HEBP1 Heme-binding protein 1 in Gallus gallus

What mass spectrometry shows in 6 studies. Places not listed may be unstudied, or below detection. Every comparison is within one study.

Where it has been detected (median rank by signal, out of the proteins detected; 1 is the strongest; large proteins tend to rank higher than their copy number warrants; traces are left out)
liver; rank 1000 of 5300 (1 study)
DF-1 cells (Gallus gallus with Infectious bursal disease virus); rank 1700 of 2900 (1 study)
DF-1 cells; rank 1900 of 2800 (1 study)
brain; rank 3400 of 6300 (1 study)
bursa of Fabricius (Gallus gallus with Reticuloendotheliosis virus); rank 3200 of 5600 (1 study)

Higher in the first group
day 6 vs day 1 of chondrogenic culture — chondrogenic micromass cultures from chicken embryonic limb bud chondroprogenitor cells — 2.6-fold (n=3)

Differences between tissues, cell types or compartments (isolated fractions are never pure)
migrasomes (collagen) vs cell body — Gallus gallus embryo cells — 1.3-fold lower (n=3)
migrasomes (trypsin) vs cell body — Gallus gallus embryo cells — 1.5-fold lower (n=2)